# Escherichia coli yhcN (Uncharacterized protein YhcN) [P64614]

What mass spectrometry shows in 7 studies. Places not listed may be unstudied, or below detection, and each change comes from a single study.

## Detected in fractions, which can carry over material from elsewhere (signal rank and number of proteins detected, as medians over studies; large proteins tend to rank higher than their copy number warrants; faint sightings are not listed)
- cultured cells, extracellular vesicles; rank 140 of 580 (1 study)

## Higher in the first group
- 90 min outgrowth vs stationary phase (0 min) [Escherichia coli K-12 cells growing in LB]: quantified only in 90 min (n=2)
- hfq deletion vs wild type [Escherichia coli K-12 MG1655 cells grown in Gutnick minimal medium and nitrogen-starved for 24 h]: 2.3x (n=3)
- tolC ybjP double deletion vs wild type, exponential phase [Escherichia coli BW25113 cells grown in Mueller Hinton broth, exponential phase]: quantified only in ΔtolC ΔybjP exponential (n=3)
- tolC ybjP double deletion vs wild type, stationary phase [Escherichia coli BW25113 cells grown in Mueller Hinton broth, stationary phase]: 10x (n=3)

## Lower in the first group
- carbon starvation (4 h in M9 salts without carbon) vs exponential growth in LB [Escherichia coli K-12 cultures grown in LB]: quantified only in exponential (n=2)
- sdsR deletion vs wild type [Escherichia coli K-12 MG1655 cells grown in Gutnick minimal medium and nitrogen-starved for 24 h]: 2.5x (n=3)
- tusA deletion vs wild type [Escherichia coli BW25113 cells grown anaerobically in LB with nitrate]: 4x (n=3)
- mnmA deletion vs wild type [Escherichia coli BW25113 cells grown anaerobically in LB with nitrate]: 1.6x (n=3)
- 2,2'-dipyridyl (iron chelation) vs no chelator, in tusA deletion [Escherichia coli BW25113 cells grown anaerobically in LB with nitrate]: quantified only in ΔtusA (n=3)

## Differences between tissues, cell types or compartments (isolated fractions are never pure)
- outer membrane vesicles vs parent whole bacteria [Escherichia coli cultured cells]: quantified only in OMVs (n=3)